Proteins of human term placental villous explants exposed to Zika virus (rows 1–321 of 3215)

Floating explants of chorionic villi from term placentas were exposed to a Brazilian Zika virus isolate at a multiplicity of infection of 10 and harvested 6 hours later. Zika virus is a mosquito-borne flavivirus that can cross the placenta and cause congenital malformations such as microcephaly. The villous tissue comprises trophoblast over a stroma with fetal capillaries, fibroblasts and macrophages.

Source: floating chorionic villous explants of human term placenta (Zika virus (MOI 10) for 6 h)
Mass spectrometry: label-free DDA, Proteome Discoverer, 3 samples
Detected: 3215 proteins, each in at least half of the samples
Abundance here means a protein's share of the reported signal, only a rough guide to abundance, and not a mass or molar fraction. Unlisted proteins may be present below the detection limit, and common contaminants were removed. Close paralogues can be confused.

Hemoglobin subunit alpha (HBA1): 10%; Hemoglobin subunit gamma-1 (HBG1): 8%; Hemoglobin subunit beta (HBB): 3.7%; Collagen alpha-3(VI) chain (COL6A3): 3.3%; Actin, cytoplasmic 1 (ACTB): 3.2%; Vimentin (VIM): 2.6%; Histone H2B type F-S (H2BC12L): 1.6%; Keratin, type II cytoskeletal 8 (KRT8): 1.3%; Myosin-9 (MYH9): 1.3%; Fibrinogen beta chain (FGB): 1.1%; Hemoglobin subunit gamma-2 (HBG2): 1.1%; Fibrinogen gamma chain (FGG): 0.96%; Histone H2B type 2-E (H2BC21): 0.96%; Fibrinogen alpha chain (FGA): 0.88%; Histone H2A.J (H2AJ): 0.87%; Collagen alpha-1(VI) chain (COL6A1): 0.78%; Laminin subunit alpha-2 (LAMA2): 0.73%; Plectin (PLEC): 0.71%; Histone H2A type 2-C (H2AC20): 0.68%.
Laminin subunit gamma-1 (LAMC1): 0.66%; Histone H3.1 (H3C1): 0.66%; Filamin-A (FLNA): 0.65%; Tropomyosin alpha-3 chain (TPM3): 0.64%; Collagen alpha-2(VI) chain (COL6A2): 0.64%; Fibrillin-1 (FBN1): 0.63%; Annexin A1 (ANXA1): 0.61%; Prelamin-A/C (LMNA): 0.54%; Laminin subunit beta-2 (LAMB2): 0.52%; Keratin, type I cytoskeletal 18 (KRT18): 0.51%; Collagen alpha-1(XIV) chain (COL14A1): 0.5%; Tropomyosin alpha-4 chain (TPM4): 0.49%; Clathrin heavy chain 1 (CLTC): 0.48%; Endoplasmic reticulum chaperone BiP (HSPA5): 0.46%; Tubulin beta chain (TUBB): 0.44%; Histone H4 (H4C1): 0.43%; Histone H1.2 (H1-2): 0.42%; Basement membrane-specific heparan sulfate proteoglycan core protein (HSPG2): 0.42%; Annexin A2 (ANXA2): 0.4%.
Keratin, type I cytoskeletal 19 (KRT19): 0.39%; Mitochondrial carrier homolog 1 (MTCH1): 0.38%; Nidogen-1 (NID1): 0.38%; Albumin (ALB): 0.37%; Alpha-actinin-4 (ACTN4): 0.37%; Actin, alpha cardiac muscle 1 (ACTC1): 0.37%; Elongation factor 1-alpha 1 (EEF1A1): 0.36%; Talin-1 (TLN1): 0.35%; Tubulin alpha-1A chain (TUBA1A): 0.34%; Protein-glutamine gamma-glutamyltransferase 2 (TGM2): 0.33%; ATP synthase F(1) complex subunit alpha, mitochondrial (ATP5F1A): 0.33%; Keratin, type II cytoskeletal 7 (KRT7): 0.32%; Glyceraldehyde-3-phosphate dehydrogenase (GAPDH): 0.32%; Aromatase (CYP19A1): 0.31%; Cleavage and polyadenylation specificity factor subunit 5 (NUDT21): 0.3%; Beta-actin-like protein 2 (ACTBL2): 0.3%; Protein lin-28 homolog B (LIN28B): 0.29%; Myosin-10 (MYH10): 0.29%; Protein disulfide-isomerase (P4HB): 0.28%.
Endoplasmin (HSP90B1): 0.28%; Histone H1.4 (H1-4): 0.28%; Myosin-11 (MYH11): 0.28%; Serpin H1 (SERPINH1): 0.27%; Moesin (MSN): 0.26%; Large ribosomal subunit protein uL16 (RPL10): 0.26%; Myosin light polypeptide 6 (MYL6): 0.25%; 60 kDa heat shock protein, mitochondrial (HSPD1): 0.24%; 3 beta-hydroxysteroid dehydrogenase/Delta 5-->4-isomerase type 1 (HSD3B1): 0.24%; Heat shock cognate 71 kDa protein (HSPA8): 0.23%; Laminin subunit beta-1 (LAMB1): 0.23%; Nidogen-2 (NID2): 0.22%; Calnexin (CANX): 0.22%; Laminin subunit alpha-5 (LAMA5): 0.22%; Protein disulfide-isomerase A3 (PDIA3): 0.22%; Lumican (LUM): 0.21%; Heterogeneous nuclear ribonucleoproteins A2/B1 (HNRNPA2B1): 0.21%; Vinculin (VCL): 0.21%; Decorin (DCN): 0.2%.
Annexin A6 (ANXA6): 0.2%; Neuroblast differentiation-associated protein AHNAK (AHNAK): 0.19%; Amine oxidase [flavin-containing] A (MAOA): 0.19%; Malate dehydrogenase, mitochondrial (MDH2): 0.19%; Caldesmon (CALD1): 0.19%; Collagen alpha-2(I) chain (COL1A2): 0.19%; Desmoplakin (DSP): 0.19%; Annexin A5 (ANXA5): 0.18%; Histone H1.5 (H1-5): 0.18%; Plexin-B2 (PLXNB2): 0.17%; Trifunctional enzyme subunit alpha, mitochondrial (HADHA): 0.17%; Peroxiredoxin-1 (PRDX1): 0.17%; Serotransferrin (TF): 0.17%; Peptidyl-prolyl cis-trans isomerase A (PPIA): 0.17%; Heat shock protein HSP 90-alpha (HSP90AA1): 0.16%; Fibronectin (FN1): 0.16%; Fibrillin-2 (FBN2): 0.15%; Lamin-B2 (LMNB2): 0.15%; Transitional endoplasmic reticulum ATPase (VCP): 0.15%.
Phosphoglycerate kinase 1 (PGK1): 0.15%; ATP synthase F(1) complex subunit beta, mitochondrial (ATP5F1B): 0.15%; Transferrin receptor protein 1 (TFRC): 0.15%; Ribosome-binding protein 1 (RRBP1): 0.15%; Cytoplasmic dynein 1 heavy chain 1 (DYNC1H1): 0.14%; Dolichyl-diphosphooligosaccharide--protein glycosyltransferase subunit 1 (RPN1): 0.13%; Ezrin (EZR): 0.13%; Heterogeneous nuclear ribonucleoprotein K (HNRNPK): 0.13%; Elongation factor 2 (EEF2): 0.13%; Alpha-enolase (ENO1): 0.13%; Coagulation factor XIII A chain (F13A1): 0.13%; Tryptophan--tRNA ligase, cytoplasmic (WARS1): 0.13%; Heterogeneous nuclear ribonucleoprotein A1 (HNRNPA1): 0.13%; Isocitrate dehydrogenase [NADP], mitochondrial (IDH2): 0.13%; Peroxiredoxin-2 (PRDX2): 0.13%; Heterogeneous nuclear ribonucleoprotein U (HNRNPU): 0.12%; Triosephosphate isomerase (TPI1): 0.12%; Small ribosomal subunit protein eS6 (RPS6): 0.12%; Solute carrier family 2, facilitated glucose transporter member 1 (SLC2A1): 0.12%.
Calpain-6 (CAPN6): 0.12%; Spectrin alpha chain, non-erythrocytic 1 (SPTAN1): 0.12%; 14-3-3 protein zeta/delta (YWHAZ): 0.12%; Transgelin (TAGLN): 0.12%; Heterogeneous nuclear ribonucleoprotein A3 (HNRNPA3): 0.12%; ADP/ATP translocase 3 (SLC25A6): 0.12%; Biglycan (BGN): 0.12%; Laminin subunit alpha-4 (LAMA4): 0.11%; Ras GTPase-activating protein 4B (RASA4B): 0.11%; Calreticulin (CALR): 0.11%; Tubulointerstitial nephritis antigen-like (TINAGL1): 0.11%; Protein phosphatase 1G (PPM1G): 0.11%; Fructose-bisphosphate aldolase A (ALDOA): 0.11%; NADPH--cytochrome P450 reductase (POR): 0.11%; NADH dehydrogenase [ubiquinone] flavoprotein 1, mitochondrial (NDUFV1): 0.11%; Cytoskeleton-associated protein 4 (CKAP4): 0.11%; Protein S100-A11 (S100A11): 0.11%; Mannosyl-oligosaccharide glucosidase (MOGS): 0.11%; Filamin-B (FLNB): 0.11%.
Elongation factor Tu, mitochondrial (TUFM): 0.11%; Very long-chain specific acyl-CoA dehydrogenase, mitochondrial (ACADVL): 0.11%; Spectrin beta chain, non-erythrocytic 1 (SPTBN1): 0.1%; Heat shock 70 kDa protein 1B (HSPA1B): 0.1%; Galectin-1 (LGALS1): 0.1%; Succinate--CoA ligase [ADP/GDP-forming] subunit alpha, mitochondrial (SUCLG1): 0.1%; Splicing factor, proline- and glutamine-rich (SFPQ): 0.1%; 11-beta-hydroxysteroid dehydrogenase type 2 (HSD11B2): 0.1%; Alpha-actinin-1 (ACTN1): 0.1%; Haloacid dehalogenase-like hydrolase domain-containing protein 3 (HDHD3): 0.099%; Collagen alpha-1(I) chain (COL1A1): 0.099%; Solute carrier family 25 member 3 (SLC25A3): 0.098%; Profilin-1 (PFN1): 0.098%; Heterogeneous nuclear ribonucleoprotein A/B (HNRNPAB): 0.098%; Gelsolin (GSN): 0.097%; Small ribosomal subunit protein eS1 (RPS3A): 0.097%; LIM and SH3 domain protein 1 (LASP1): 0.096%; Integrin beta-1 (ITGB1): 0.095%; Histone H2A type 3 (H2AC25): 0.095%.
Tropomyosin alpha-1 chain (TPM1): 0.095%; Cofilin-1 (CFL1): 0.095%; Small ribosomal subunit protein eS4, X isoform (RPS4X): 0.094%; Ras GTPase-activating-like protein IQGAP1 (IQGAP1): 0.093%; Integrin beta-4 (ITGB4): 0.09%; Lamin-B1 (LMNB1): 0.09%; Transgelin-2 (TAGLN2): 0.089%; Pyruvate kinase PKM (PKM): 0.088%; Heat shock protein beta-1 (HSPB1): 0.087%; Collagen alpha-1(XV) chain (COL15A1): 0.086%; Tropomyosin beta chain (TPM2): 0.084%; Heterogeneous nuclear ribonucleoprotein M (HNRNPM): 0.084%; Neutral alpha-glucosidase AB (GANAB): 0.082%; Core histone macro-H2A.1 (MACROH2A1): 0.082%; Dysferlin (DYSF): 0.081%; NADH-cytochrome b5 reductase 1 (CYB5R1): 0.08%; High mobility group protein B1 (HMGB1): 0.08%; Integrin alpha-6 (ITGA6): 0.08%; EH domain-containing protein 2 (EHD2): 0.08%.
ATP synthase peripheral stalk subunit d, mitochondrial (ATP5PD): 0.079%; Hemoglobin subunit delta (HBD): 0.078%; Chorionic somatomammotropin hormone 2 (CSH2): 0.077%; Unconventional myosin-Ic (MYO1C): 0.075%; Histone H1.0 (H1-0): 0.075%; Protein S100-P (S100P): 0.074%; Heat shock protein HSP 90-beta (HSP90AB1): 0.073%; Desmin (DES): 0.073%; Catenin delta-1 (CTNND1): 0.073%; Nucleoprotein TPR (TPR): 0.072%; Peptidyl-prolyl cis-trans isomerase B (PPIB): 0.072%; Stress-70 protein, mitochondrial (HSPA9): 0.072%; Peptidyl-prolyl cis-trans isomerase FKBP11 (FKBP11): 0.071%; B-cell receptor-associated protein 31 (BCAP31): 0.071%; Septin-9 (SEPTIN9): 0.071%; Thioredoxin-dependent peroxide reductase, mitochondrial (PRDX3): 0.071%; Prohibitin 1 (PHB1): 0.07%; Stomatin (STOM): 0.07%; 10 kDa heat shock protein, mitochondrial (HSPE1): 0.07%.
Guanine nucleotide-binding protein G(i) subunit alpha-2 (GNAI2): 0.069%; 2-oxoglutarate dehydrogenase complex component E1 (OGDH): 0.069%; Dynamin-2 (DNM2): 0.069%; Catenin alpha-1 (CTNNA1): 0.069%; Trifunctional enzyme subunit beta, mitochondrial (HADHB): 0.068%; Heterogeneous nuclear ribonucleoprotein D0 (HNRNPD): 0.068%; Non-POU domain-containing octamer-binding protein (NONO): 0.067%; Glutamate dehydrogenase 1, mitochondrial (GLUD1): 0.067%; UMP-CMP kinase (CMPK1): 0.067%; Large ribosomal subunit protein uL3 (RPL3): 0.066%; Dihydropyrimidinase-related protein 2 (DPYSL2): 0.066%; Nucleophosmin (NPM1): 0.066%; Heterogeneous nuclear ribonucleoproteins C1/C2 (HNRNPC): 0.065%; Polypyrimidine tract-binding protein 1 (PTBP1): 0.065%; Probable ATP-dependent RNA helicase DDX17 (DDX17): 0.065%; L-lactate dehydrogenase B chain (LDHB): 0.065%; Caveolae-associated protein 1 (CAVIN1): 0.065%; Myosin regulatory light chain 12B (MYL12B): 0.064%; Toll-interacting protein (TOLLIP): 0.064%.
Heterochromatin protein 1-binding protein 3 (HP1BP3): 0.063%; L-lactate dehydrogenase A chain (LDHA): 0.061%; Heterogeneous nuclear ribonucleoprotein H (HNRNPH1): 0.061%; EH domain-containing protein 1 (EHD1): 0.061%; Alpha-2-macroglobulin (A2M): 0.061%; Large ribosomal subunit protein P2 (RPLP2): 0.059%; Heat shock-related 70 kDa protein 2 (HSPA2): 0.059%; Vitronectin (VTN): 0.059%; Septin-7 (SEPTIN7): 0.059%; AP-2 complex subunit alpha-1 (AP2A1): 0.058%; Electron transfer flavoprotein subunit alpha, mitochondrial (ETFA): 0.058%; Epidermal growth factor receptor (EGFR): 0.058%; Ras-related protein Rab-1A (RAB1A): 0.057%; GTP-binding nuclear protein Ran (RAN): 0.057%; Large ribosomal subunit protein uL4 (RPL4): 0.057%; Sodium/potassium-transporting ATPase subunit alpha-1 (ATP1A1): 0.056%; ATP-dependent RNA helicase A (DHX9): 0.056%; Staphylococcal nuclease domain-containing protein 1 (SND1): 0.056%; Cytochrome b-c1 complex subunit 1, mitochondrial (UQCRC1): 0.056%.
Exportin-2 (CSE1L): 0.056%; Laminin subunit gamma-3 (LAMC3): 0.055%; Small ribosomal subunit protein uS5 (RPS2): 0.055%; Thioredoxin domain-containing protein 5 (TXNDC5): 0.054%; Platelet endothelial cell adhesion molecule (PECAM1): 0.054%; Transcription intermediary factor 1-beta (TRIM28): 0.054%; Large ribosomal subunit protein eL8 (RPL7A): 0.054%; ADP-ribosylation factor 1 (ARF1): 0.053%; Catalase (CAT): 0.053%; SLC35A4 upstream open reading frame protein (SLC35A4): 0.053%; Transforming growth factor-beta-induced protein ig-h3 (TGFBI): 0.053%; Guanine nucleotide-binding protein G(I)/G(S)/G(T) subunit beta-2 (GNB2): 0.052%; EH domain-containing protein 4 (EHD4): 0.052%; Aldo-keto reductase family 1 member B1 (AKR1B1): 0.052%; Junction plakoglobin (JUP): 0.052%; Small glutamine-rich tetratricopeptide repeat-containing protein alpha (SGTA): 0.052%; Transketolase (TKT): 0.052%; T-complex protein 1 subunit beta (CCT2): 0.052%; Septin-2 (SEPTIN2): 0.052%.
Fatty acid-binding protein 5 (FABP5): 0.052%; Hemoglobin subunit zeta (HBZ): 0.052%; Myoferlin (MYOF): 0.051%; Eukaryotic initiation factor 4A-I (EIF4A1): 0.051%; Aconitate hydratase, mitochondrial (ACO2): 0.051%; Prolargin (PRELP): 0.051%; Glucosidase 2 subunit beta (PRKCSH): 0.051%; Fascin (FSCN1): 0.051%; Chloride intracellular channel protein 1 (CLIC1): 0.051%; Aspartate aminotransferase, mitochondrial (GOT2): 0.051%; Microfibrillar-associated protein 2 (MFAP2): 0.05%; Poly(rC)-binding protein 1 (PCBP1): 0.05%; Dolichyl-diphosphooligosaccharide--protein glycosyltransferase subunit 2 (RPN2): 0.05%; Adenylyl cyclase-associated protein 1 (CAP1): 0.05%; T-complex protein 1 subunit gamma (CCT3): 0.05%; Heterogeneous nuclear ribonucleoprotein L (HNRNPL): 0.05%; 2-hydroxyacyl-CoA lyase 2 (ILVBL): 0.049%; Heterogeneous nuclear ribonucleoprotein R (HNRNPR): 0.049%; Large ribosomal subunit protein eL6 (RPL6): 0.049%.
Septin-11 (SEPTIN11): 0.049%; Catenin beta-1 (CTNNB1): 0.049%; Ubiquitin-conjugating enzyme E2 L3 (UBE2L3): 0.049%; Nucleolin (NCL): 0.048%; Dihydrolipoyl dehydrogenase, mitochondrial (DLD): 0.048%; DNA-dependent protein kinase catalytic subunit (PRKDC): 0.048%; Dolichyl-diphosphooligosaccharide--protein glycosyltransferase 48 kDa subunit (DDOST): 0.047%; Heterogeneous nuclear ribonucleoprotein U-like protein 2 (HNRNPUL2): 0.047%; Pregnancy zone protein (PZP): 0.047%; Small ribosomal subunit protein uS3 (RPS3): 0.047%; Plasma membrane calcium-transporting ATPase 4 (ATP2B4): 0.047%; Tubulin beta-4B chain (TUBB4B): 0.047%; Cholesterol side-chain cleavage enzyme, mitochondrial (CYP11A1): 0.046%; Rab GDP dissociation inhibitor beta (GDI2): 0.046%; F-actin-capping protein subunit beta (CAPZB): 0.045%; X-ray repair cross-complementing protein 6 (XRCC6): 0.045%; Matrin-3 (MATR3): 0.044%; Small ribosomal subunit protein eS25 (RPS25): 0.044%; Calumenin (CALU): 0.044%.
Peptidyl-prolyl cis-trans isomerase G (PPIG): 0.043%; Ubiquitin-like modifier-activating enzyme 1 (UBA1): 0.043%; Phosphoglycerate mutase 1 (PGAM1): 0.043%; Annexin A4 (ANXA4): 0.043%; X-ray repair cross-complementing protein 5 (XRCC5): 0.043%; T-complex protein 1 subunit epsilon (CCT5): 0.043%; Small ribosomal subunit protein uS4 (RPS9): 0.043%; Fermitin family homolog 2 (FERMT2): 0.043%; Band 3 anion transport protein (SLC4A1): 0.042%; Large ribosomal subunit protein uL18 (RPL5): 0.042%; Polyadenylate-binding protein 1 (PABPC1): 0.042%; Protein disulfide-isomerase A4 (PDIA4): 0.042%; Prefoldin subunit 6 (PFDN6): 0.042%; Large ribosomal subunit protein uL30 (RPL7): 0.042%; Large ribosomal subunit protein uL10 (RPLP0): 0.041%; Spectrin beta chain, erythrocytic (SPTB): 0.041%; Cytochrome c oxidase subunit 5A, mitochondrial (COX5A): 0.041%; Cysteine and glycine-rich protein 1 (CSRP1): 0.041%; Nuclear mitotic apparatus protein 1 (NUMA1): 0.041%.
Cytochrome c oxidase subunit 4 isoform 1, mitochondrial (COX4I1): 0.041%; Transforming protein RhoA (RHOA): 0.04%; 17-beta-hydroxysteroid dehydrogenase type 2 (HSD17B2): 0.04%; WD repeat-containing protein 1 (WDR1): 0.04%; Ras GTPase-activating-like protein IQGAP2 (IQGAP2): 0.04%; MICOS complex subunit MIC60 (IMMT): 0.039%; Programmed cell death 6-interacting protein (PDCD6IP): 0.039%; Neutral cholesterol ester hydrolase 1 (NCEH1): 0.038%; Delta(3,5)-Delta(2,4)-dienoyl-CoA isomerase, mitochondrial (ECH1): 0.038%; AP-2 complex subunit beta (AP2B1): 0.038%; Dynamin-like GTPase OPA1, mitochondrial (OPA1): 0.038%; Rho-related GTP-binding protein RhoC (RHOC): 0.038%; 14-3-3 protein epsilon (YWHAE): 0.038%; Protein transport protein Sec31A (SEC31A): 0.038%; Creatine kinase U-type, mitochondrial (CKMT1A): 0.038%; Far upstream element-binding protein 2 (KHSRP): 0.038%; 14-3-3 protein theta (YWHAQ): 0.038%.

Blood proteins dominate the top, with adult and fetal haemoglobins and the three fibrinogen chains, as expected for villous tissue that retains fetal blood. Interspersed with them and below come stromal and basement-membrane components such as collagen VI, laminins and fibrillin-1, alongside the epithelial keratins 7, 8, 18 and 19 of the trophoblast.